Zinc finger protein 468 (ZNF468), Homo sapiens [Q5VIY5]

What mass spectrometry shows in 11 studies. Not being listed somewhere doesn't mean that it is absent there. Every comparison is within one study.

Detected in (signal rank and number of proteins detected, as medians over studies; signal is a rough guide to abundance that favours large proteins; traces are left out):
• trophectoderm-like cells | rank 2800 of 8600 (1 study)
• HCT116 cells | rank 4300 of 8300 (1 study)
• SEM cells | rank 4600 of 8100 (1 study)
• colon organoids | rank 5000 of 7500 (1 study)
• SW1463 cells | rank 5700 of 8600 (1 study)
• MIA PaCa-2 cells | rank 6000 of 8600 (1 study)

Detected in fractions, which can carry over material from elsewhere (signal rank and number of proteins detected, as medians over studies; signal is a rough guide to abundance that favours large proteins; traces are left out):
• HEK293T cells, microsomes | rank 400 of 5600 (1 study)

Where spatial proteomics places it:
• nucleus | NCI-H1975 cells, NCI-H2009 cells, NCI-H727 cells

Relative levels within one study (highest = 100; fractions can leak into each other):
• fractions of HEK293T cells: microsomes 100, SEC61b-positive ER membrane vesicles 49, whole 40

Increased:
• human HEK cells with inducible His-tagged AFG3L2; doxycycline-induced AFG3L2 E408Q vs uninduced (DMSO): 4.1× (n=5)
• human Huh7 hepatoma cells; 10 mM FAC with copper vs untreated: 1.5× (n=4)

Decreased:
• differentiated epithelial cells of human colon organoids grown in vitro vs stem cells of human colon organoids grown in vitro; differentiated cells vs stem cells: 1.5× (n=3)
• human LNCaP cells; compound T (48 h) vs DMSO: 1.8× (n=3)
• human NCI-H660 cells; compound T (48 h) vs DMSO: 2.3× (n=3)

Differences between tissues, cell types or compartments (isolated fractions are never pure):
• Homo sapiens HEK293F cells; nuclear fraction vs cytoplasmic fraction: quantified only in nucleus input (n=4)
• human HEK293T cells expressing cleavable epitope-tagged SEC61b; microsomes vs cell lysate: 2.4× higher (n=3)